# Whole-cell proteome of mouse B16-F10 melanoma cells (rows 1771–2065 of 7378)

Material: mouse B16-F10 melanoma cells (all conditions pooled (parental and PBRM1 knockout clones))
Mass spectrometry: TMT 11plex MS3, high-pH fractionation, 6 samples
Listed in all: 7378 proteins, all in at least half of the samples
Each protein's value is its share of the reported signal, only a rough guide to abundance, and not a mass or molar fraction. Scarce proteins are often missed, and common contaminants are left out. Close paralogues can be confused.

gene,description,share (ppm)
Bcas2,Pre-mRNA-splicing factor SPF27,160
Afg2a,ATPase family gene 2 protein homolog A,160
Sec24a,Protein transport protein Sec24A,160
Sptlc2,Serine palmitoyltransferase 2,160
H6pd,GDH/6PGL endoplasmic bifunctional protein,160
Mogs,Mannosyl-oligosaccharide glucosidase,160
Wdr48,WD repeat-containing protein 48,160
Edf1,Endothelial differentiation-related factor 1,160
Smarcc2,SWI/SNF complex subunit SMARCC2,160
Sik3,Serine/threonine-protein kinase SIK3,160
Vps36,Vacuolar protein-sorting-associated protein 36,150
Rhog,Rho-related GTP-binding protein RhoG,150
Ube4b,Ubiquitin conjugation factor E4 B,150
Tnrc6b,Trinucleotide repeat-containing gene 6B protein,150
Rfc5,Replication factor C subunit 5,150
Cdk17,Cyclin-dependent kinase 17,150
Ldah,Lipid droplet-associated hydrolase,150
Ctnnbl1,Beta-catenin-like protein 1,150
Topbp1,DNA topoisomerase 2-binding protein 1,150
Wdr4,tRNA (guanine-N(7)-)-methyltransferase non-catalytic subunit WDR4,150
Dnajb4,DnaJ homolog subfamily B member 4,150
Arhgdia,Rho GDP-dissociation inhibitor 1,150
Herc4,Probable E3 ubiquitin-protein ligase HERC4,150
Cpt1a,"Carnitine O-palmitoyltransferase 1, liver isoform",150
Dap3,Small ribosomal subunit protein mS29,150
Fnta,Protein farnesyltransferase/geranylgeranyltransferase type-1 subunit alpha,150
Dbnl,Drebrin-like protein,150
Pigs,GPI-anchor transamidase component PIGS,150
Tagln2,Transgelin-2,150
Stoml2,"Stomatin-like protein 2, mitochondrial",150
Ppp6c,Serine/threonine-protein phosphatase 6 catalytic subunit,150
Wdr74,WD repeat-containing protein 74,150
Srbd1,S1 RNA-binding domain-containing protein 1,150
Mrps26,Small ribosomal subunit protein mS26,150
Timm50,Mitochondrial import inner membrane translocase subunit TIM50,150
Ldhb,L-lactate dehydrogenase B chain,150
Pin4,Peptidyl-prolyl cis-trans isomerase NIMA-interacting 4,150
Arl6,ADP-ribosylation factor-like protein 6,150
Tfip11,Tuftelin-interacting protein 11,150
Mrps35,Small ribosomal subunit protein mS35,150
Naa10,N-alpha-acetyltransferase 10,150
Ttc4,Tetratricopeptide repeat protein 4,150
Tacc1,Transforming acidic coiled-coil-containing protein 1,150
Tbc1d4,TBC1 domain family member 4,150
Nfs1,Cysteine desulfurase,150
Wdr35,WD repeat-containing protein 35,150
Exosc9,Exosome complex component RRP45,150
Pgm3,Phosphoacetylglucosamine mutase,150
Gar1,H/ACA ribonucleoprotein complex subunit 1,150
Uri1,Unconventional prefoldin RPB5 interactor,150
Stt3b,Dolichyl-diphosphooligosaccharide--protein glycosyltransferase subunit STT3B,150
Erp44,Endoplasmic reticulum resident protein 44,150
Ubxn1,UBX domain-containing protein 1,150
Ttc1,Tetratricopeptide repeat protein 1,150
Acsf2,"Medium-chain acyl-CoA ligase ACSF2, mitochondrial",150
Grpel1,"GrpE protein homolog 1, mitochondrial",150
Tmx1,Thioredoxin-related transmembrane protein 1,150
Tk1,"Thymidine kinase, cytosolic",150
Atp6v0a1,V-type proton ATPase 116 kDa subunit a 1,150
Glyr1,Cytokine-like nuclear factor N-PAC,150
Nifk,MKI67 FHA domain-interacting nucleolar phosphoprotein,150
Rabggta,Geranylgeranyl transferase type-2 subunit alpha,150
Eif2b2,Translation initiation factor eIF2B subunit beta,150
Cab39,Calcium-binding protein 39,150
Pogz,Pogo transposable element with ZNF domain,150
Rbbp5,Retinoblastoma-binding protein 5,150
Osgep,tRNA N6-adenosine threonylcarbamoyltransferase,150
Prkg1,cGMP-dependent protein kinase 1,150
H2ax,Histone H2AX,150
Smap,Small acidic protein,150
Utp25,U3 small nucleolar RNA-associated protein 25 homolog,150
Wdr12,Ribosome biogenesis protein WDR12,150
Ap4e1,AP-4 complex subunit epsilon-1,150
Cit,Citron Rho-interacting kinase,150
Kdm3b,Lysine-specific demethylase 3B,150
Smarcd1,SWI/SNF-related matrix-associated actin-dependent regulator of chromatin subfamily D member 1,150
Cfdp1,Craniofacial development protein 1,150
Clptm1,Putative lipid scramblase CLPTM1,150
Lpp,Lipoma-preferred partner homolog,150
Xab2,Pre-mRNA-splicing factor SYF1,150
Ncln,BOS complex subunit NCLN,150
Pus7l,Pseudouridylate synthase PUS7L,150
Smyd2,N-lysine methyltransferase SMYD2,150
Tns2,Tensin-2,150
Pdcl3,Phosducin-like protein 3,150
Wdr26,WD repeat-containing protein 26,150
Sec11a,Signal peptidase complex catalytic subunit SEC11A,150
Strip1,Striatin-interacting protein 1,150
Champ1,Chromosome alignment-maintaining phosphoprotein 1,150
Cdk12,Cyclin-dependent kinase 12,150
Tbc1d23,TBC1 domain family member 23,150
Aatf,Protein AATF,150
Hadh,"Hydroxyacyl-coenzyme A dehydrogenase, mitochondrial",150
Kif14,Kinesin-like protein KIF14,150
Scarb2,Lysosome membrane protein 2,150
Ampd2,AMP deaminase 2,150
Cog7,Conserved oligomeric Golgi complex subunit 7,150
Mipep,Mitochondrial intermediate peptidase,150
Usp16,Ubiquitin carboxyl-terminal hydrolase 16,150
Rcn2,Reticulocalbin-2,150
Mpdz,Multiple PDZ domain protein,150
Acsl3,Fatty acid CoA ligase Acsl3,150
Cers2,Ceramide synthase 2,150
Pccb,"Propionyl-CoA carboxylase beta chain, mitochondrial",150
Septin11,Septin-11,150
Zwilch,Protein zwilch homolog,150
Map2k4,Dual specificity mitogen-activated protein kinase kinase 4,150
Piezo1,Piezo-type mechanosensitive ion channel component 1,150
Kifbp,KIF-binding protein,150
Dag1,Dystroglycan 1,150
Gnl1,Guanine nucleotide-binding protein-like 1,150
Bag1,BAG family molecular chaperone regulator 1,150
Vipas39,Spermatogenesis-defective protein 39 homolog,150
Akap1,"A-kinase anchor protein 1, mitochondrial",150
Ahsa2,Activator of 90 kDa heat shock protein ATPase homolog 2,150
Xrn1,5'-3' exoribonuclease 1,150
Akr1b8,Aldose reductase-related protein 2,150
Asah1,Acid ceramidase,150
Wdr5,WD repeat-containing protein 5,150
Dct,L-dopachrome tautomerase,150
Vps33a,Vacuolar protein sorting-associated protein 33A,150
Faf2,FAS-associated factor 2,150
Pgp,Glycerol-3-phosphate phosphatase,150
Gmpr2,GMP reductase 2,150
Ehd2,EH domain-containing protein 2,150
Arl1,ADP-ribosylation factor-like protein 1,150
Tbc1d1,TBC1 domain family member 1,150
Osbp,Oxysterol-binding protein 1,150
Wdr6,tRNA (34-2'-O)-methyltransferase regulator WDR6,150
Cmas,N-acylneuraminate cytidylyltransferase,150
Fundc2,FUN14 domain-containing protein 2,150
Psph,Phosphoserine phosphatase,150
IntS13,Integrator complex subunit 13,150
Uck2,Uridine-cytidine kinase 2,150
Med16,Mediator of RNA polymerase II transcription subunit 16,150
Ndufs4,"NADH dehydrogenase [ubiquinone] iron-sulfur protein 4, mitochondrial",150
Aldh1l1,Cytosolic 10-formyltetrahydrofolate dehydrogenase,150
Glg1,Golgi apparatus protein 1,150
Nop9,Nucleolar protein 9,150
Elp4,Elongator complex protein 4,150
Gpd1l,Glycerol-3-phosphate dehydrogenase 1-like protein,150
Zdhhc13,Palmitoyltransferase ZDHHC13,150
Pnp,Purine nucleoside phosphorylase,140
Nup62,Nuclear pore glycoprotein p62,140
Prrc1,Protein PRRC1,140
Fyco1,FYVE and coiled-coil domain-containing protein 1,140
Srpk2,SRSF protein kinase 2,140
Rrp8,Ribosomal RNA-processing protein 8,140
Stim1,Stromal interaction molecule 1,140
Racgap1,Rac GTPase-activating protein 1,140
Fip1l1,Pre-mRNA 3'-end-processing factor FIP1,140
Abcc1,Multidrug resistance-associated protein 1,140
Pycr2,Pyrroline-5-carboxylate reductase 2,140
Kpna3,Importin subunit alpha-4,140
Lrrc57,Leucine-rich repeat-containing protein 57,140
Lnpk,Endoplasmic reticulum junction formation protein lunapark,140
Vps13a,Intermembrane lipid transfer protein VPS13A,140
Las1l,Ribosomal biogenesis protein LAS1L,140
Med12,Mediator of RNA polymerase II transcription subunit 12,140
Smarcd2,SWI/SNF-related matrix-associated actin-dependent regulator of chromatin subfamily D member 2,140
Pals1,Protein PALS1,140
Pspc1,Paraspeckle component 1,140
Ints7,Integrator complex subunit 7,140
Cryz,Quinone oxidoreductase,140
Gne,Bifunctional UDP-N-acetylglucosamine 2-epimerase/N-acetylmannosamine kinase,140
Trmt10c,tRNA methyltransferase 10 homolog C,140
Sfr1,Swi5-dependent recombination DNA repair protein 1 homolog,140
Mrpl2,Large ribosomal subunit protein uL2m,140
Scyl2,SCY1-like protein 2,140
Gtpbp1,GTP-binding protein 1,140
Slc25a11,Mitochondrial 2-oxoglutarate/malate carrier protein,140
Rbm22,Pre-mRNA-splicing factor RBM22,140
Tango6,Transport and Golgi organization protein 6 homolog,140
Eml4,Echinoderm microtubule-associated protein-like 4,140
Btf3l4,Transcription factor BTF3 homolog 4,140
Actl6a,Actin-like protein 6A,140
Manf,Mesencephalic astrocyte-derived neurotrophic factor,140
Relch,RAB11-binding protein RELCH,140
Ube3c,Ubiquitin-protein ligase E3C,140
Ube2s,Ubiquitin-conjugating enzyme E2 S,140
Eng,Endoglin,140
Mrpl44,Large ribosomal subunit protein mL44,140
Sar1a,Small COPII coat GTPase SAR1A,140
Tiprl,TIP41-like protein,140
Dlgap5,Disks large-associated protein 5,140
Ikbip,Inhibitor of nuclear factor kappa-B kinase-interacting protein,140
Mob4,MOB-like protein phocein,140
Polb,DNA polymerase beta,140
Pus1,Pseudouridylate synthase 1 homolog,140
Rexo2,"Oligoribonuclease, mitochondrial",140
Exoc3,Exocyst complex component 3,140
Cog4,Conserved oligomeric Golgi complex subunit 4,140
Hspbp1,Hsp70-binding protein 1,140
Ehmt1,Histone-lysine N-methyltransferase EHMT1,140
Cpne3,Copine-3,140
Ppip5k2,Inositol hexakisphosphate and diphosphoinositol-pentakisphosphate kinase 2,140
Virma,Protein virilizer homolog,140
Pcyt1a,Choline-phosphate cytidylyltransferase A,140
Snx4,Sorting nexin-4,140
Emb,Embigin,140
Rexo4,RNA exonuclease 4,140
Rab38,Ras-related protein Rab-38,140
Psma2,Proteasome subunit alpha type-2,140
Fam98b,Protein FAM98B,140
Heatr6,HEAT repeat-containing protein 6,140
Sardh,"Sarcosine dehydrogenase, mitochondrial",140
Abcb1b,ATP-dependent translocase ABCB1,140
Psmd9,26S proteasome non-ATPase regulatory subunit 9,140
Haus3,HAUS augmin-like complex subunit 3,140
Golga1,Golgin subfamily A member 1,140
Sox10,Transcription factor SOX-10,140
Ppp2r1b,Serine/threonine-protein phosphatase 2A 65 kDa regulatory subunit A beta isoform,140
Brd2,Bromodomain-containing protein 2,140
Cryzl1,Quinone oxidoreductase-like protein 1,140
Stxbp1,Syntaxin-binding protein 1,140
Qki,KH domain-containing RNA-binding protein QKI,140
Dhrs7b,Dehydrogenase/reductase SDR family member 7B,140
Timeless,Protein timeless homolog,140
Strn,Striatin,140
Celf1,CUGBP Elav-like family member 1,140
Rpl22,Large ribosomal subunit protein eL22,140
Atp5pf,"ATP synthase peripheral stalk subunit F6, mitochondrial",140
Ppm1a,Protein phosphatase 1A,140
Rab34,Ras-related protein Rab-34,140
Mccc1,"Methylcrotonoyl-CoA carboxylase subunit alpha, mitochondrial",140
Pelp1,"Proline-, glutamic acid- and leucine-rich protein 1",140
Cdc40,Pre-mRNA-processing factor 17,140
Grb2,Growth factor receptor-bound protein 2,140
Kcnab2,Voltage-gated potassium channel subunit beta-2,140
Arhgap21,Rho GTPase-activating protein 21,140
Hdac2,Histone deacetylase 2,140
Psme2,Proteasome activator complex subunit 2,140
Kdm3a,Lysine-specific demethylase 3A,140
Ppil2,RING-type E3 ubiquitin-protein ligase PPIL2,140
Map4k4,Mitogen-activated protein kinase kinase kinase kinase 4,140
Ica1,Islet cell autoantigen 1,140
Chd8,Chromodomain-helicase-DNA-binding protein 8,140
Isg20l2,Interferon-stimulated 20 kDa exonuclease-like 2,140
Sash1,SAM and SH3 domain-containing protein 1,140
Acox1,Peroxisomal acyl-coenzyme A oxidase 1,140
Nipsnap2,Protein NipSnap homolog 2,140
Gba1,Lysosomal acid glucosylceramidase,140
Srp9,Signal recognition particle 9 kDa protein,140
Ikbkb,Inhibitor of nuclear factor kappa-B kinase subunit beta,140
Ripk2,Receptor-interacting serine/threonine-protein kinase 2,140
Ift122,Intraflagellar transport protein 122 homolog,140
Arpc5l,Actin-related protein 2/3 complex subunit 5-like protein,140
Fmnl2,Formin-like protein 2,140
Ythdc2,3'-5' RNA helicase YTHDC2,140
Blmh,Bleomycin hydrolase,140
Ero1a,ERO1-like protein alpha,140
Map6,Microtubule-associated protein 6,140
Mrpl22,Large ribosomal subunit protein uL22m,140
Nuf2,Kinetochore protein Nuf2,140
Bud31,Protein BUD31 homolog,140
Ncoa5,Nuclear receptor coactivator 5,140
Gtf2e2,General transcription factor IIE subunit 2,140
Vps53,Vacuolar protein sorting-associated protein 53 homolog,140
Tsn,Translin,140
Thoc5,THO complex subunit 5 homolog,140
Ccdc93,Coiled-coil domain-containing protein 93,140
Nkrf,NF-kappa-B-repressing factor,140
Acaa2,"3-ketoacyl-CoA thiolase, mitochondrial",140
Ddx50,ATP-dependent RNA helicase DDX50,140
Cttnbp2nl,CTTNBP2 N-terminal-like protein,140
Pole,DNA polymerase epsilon catalytic subunit A,140
Fads2,Acyl-CoA 6-desaturase,140
Tut4,Terminal uridylyltransferase 4,140
Arhgap18,Rho GTPase-activating protein 18,140
Helb,DNA helicase B,140
Slc25a20,Mitochondrial carnitine/acylcarnitine carrier protein,140
Pmel,Melanocyte protein PMEL,140
Heatr5a,HEAT repeat-containing protein 5A,140
Gcfc2,Intron Large complex component GCFC2,140
Gclc,Glutamate--cysteine ligase catalytic subunit,140
Tm9sf3,Transmembrane 9 superfamily member 3,140
Rfc4,Replication factor C subunit 4,140
Psma4,Proteasome subunit alpha type-4,140
Yap1,Transcriptional coactivator YAP1,140
Agk,"Acylglycerol kinase, mitochondrial",140
Gas7,Growth arrest-specific protein 7,140
Cnot3,CCR4-NOT transcription complex subunit 3,140
Dynlrb1,Dynein light chain roadblock-type 1,140
Nmral1,NmrA-like family domain-containing protein 1,140
Bicd2,Protein bicaudal D homolog 2,140
Pi4ka,Phosphatidylinositol 4-kinase alpha,140
Sh3pxd2b,SH3 and PX domain-containing protein 2B,140
Cdk5,Cyclin-dependent kinase 5,140
Utp18,U3 small nucleolar RNA-associated protein 18 homolog,140
Mfsd10,Major facilitator superfamily domain-containing protein 10,140
Scyl1,N-terminal kinase-like protein,140
Irf2bp1,Interferon regulatory factor 2-binding protein 1,140
Hibadh,"3-hydroxyisobutyrate dehydrogenase, mitochondrial",130
Guf1,"Translation factor Guf1, mitochondrial",130
Atg7,Ubiquitin-like modifier-activating enzyme ATG7,130